== Cmc1 (COX assembly mitochondrial protein) in Rattus norvegicus ==

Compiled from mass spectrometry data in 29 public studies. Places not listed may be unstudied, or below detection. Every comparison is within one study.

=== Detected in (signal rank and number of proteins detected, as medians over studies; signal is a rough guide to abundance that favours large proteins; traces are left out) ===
- kidney [no. 780 of 5100 (3 studies, 600 to 2700)]
- cardiomyocytes [no. 1100 of 4000 (1 study)]
- kidney tubules [no. 1400 of 5900 (1 study)]
- heart left ventricle [no. 1200 of 3300 (3 studies, 950 to 1300)]
- skeletal muscle [no. 1300 of 3400 (1 study)]
- glomerulus [no. 1800 of 6200 (1 study)]
- right ventricle [no. 1700 of 5300 (1 study)]
- right atrium [no. 1800 of 5700 (1 study)]
- left atrium [no. 1900 of 5600 (1 study)]
- left ventricle [no. 1800 of 5400 (1 study)]
- heart [no. 1700 of 4500 (6 studies, 1300 to 3300)]
- hippocampus [no. 2300 of 8000 (3 studies, 2100 to 5800)]
- testis [no. 2200 of 5600 (1 study)]
- liver [no. 2300 of 4100 (5 studies, 1100 to 4200)]
- bone marrow mesenchymal stromal cells [no. 3400 of 7300 (1 study)]
- atrial cardiomyocytes [no. 2700 of 4400 (1 study)]
- neurointermediate lobe of pituitary [no. 3900 of 7000 (1 study)]
- lung [no. 4200 of 7600 (2 studies, 2200 to 6200)]

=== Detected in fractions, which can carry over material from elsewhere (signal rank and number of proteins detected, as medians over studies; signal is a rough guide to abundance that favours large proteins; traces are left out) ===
- liver, microsomes [no. 1300 of 5400 (1 study)]

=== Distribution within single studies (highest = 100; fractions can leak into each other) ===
- kidney 100, skeletal muscle 38, testis 21, lung 19

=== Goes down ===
- neonatal rat ventricular myocytes in culture | Tbx18 transduction vs GFP transduction | 1.6× (n=5)

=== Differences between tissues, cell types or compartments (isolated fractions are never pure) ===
- Rattus norvegicus | brain vs liver | 1.9× lower (n=3)
- femoral bone tissue of rats | defect callus with scaffold vs contralateral bone, diabetic rats, 21 days | 3.5× higher (n=4)
- Rattus norvegicus INS-1E cells | membrane fraction vs total lysate | 5× higher (n=3)
- Rattus norvegicus | lung vs kidney | 5.7× lower (n=4)
- Rattus norvegicus | leg muscle vs kidney | 2.4× lower (n=4)
- Rattus norvegicus | testis vs kidney | 4.6× lower (n=4)